# Cept1 Choline/ethanolaminephosphotransferase 1 in Rattus norvegicus

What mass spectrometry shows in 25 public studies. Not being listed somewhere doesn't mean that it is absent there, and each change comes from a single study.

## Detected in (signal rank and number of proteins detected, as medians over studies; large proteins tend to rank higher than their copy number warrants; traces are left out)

• submandibular gland [#550 of 4700 (1 study)]
• lung [#1200 of 6400 (2 studies, 940 to 1400)]
• bone marrow mesenchymal stromal cells [#1300 of 7300 (1 study)]
• NR8383 cells [#1300 of 6000 (1 study)]
• spinal cord [#1500 of 4900 (3 studies, 520 to 2100)]
• spleen [#1100 of 2600 (1 study)]
• kidney [#1700 of 5400 (2 studies, 1600 to 1800)]
• prostate [#1500 of 3900 (1 study)]
• cultured neuronal cells [#1900 of 6300 (1 study)]
• atrial cardiomyocytes [#2000 of 4400 (1 study)]
• liver [#1700 of 3400 (9 studies, middle half 990 to 2500)]
• brain [#2400 of 5500 (2 studies, 1900 to 3000)]
• INS-1E cells [#3600 of 10000 (1 study)]
• PC12 cells [#2200 of 3600 (1 study)]
• hippocampus [#4300 of 8500 (2 studies, 3600 to 5100)]

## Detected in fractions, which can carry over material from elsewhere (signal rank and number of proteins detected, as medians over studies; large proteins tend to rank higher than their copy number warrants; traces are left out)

• liver, microsomes [#460 of 5400 (1 study)]
• INS-1E cells, membranes [#1800 of 9300 (1 study)]

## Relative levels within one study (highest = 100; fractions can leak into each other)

• liver 100, spleen 51, lung 37, kidney 34, down to brain 26
• fractions of INS-1E cells: membranes 100, whole 41, nucleus 21

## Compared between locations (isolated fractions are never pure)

• Rattus norvegicus INS-1E cells; membrane fraction vs total lysate: 2-fold higher (n=3)
• Rattus norvegicus INS-1E cells; nucleus vs total lysate: 2-fold lower (n=3)
• Rattus norvegicus; liver vs brain: 3.3-fold higher (n=8, technical repeats)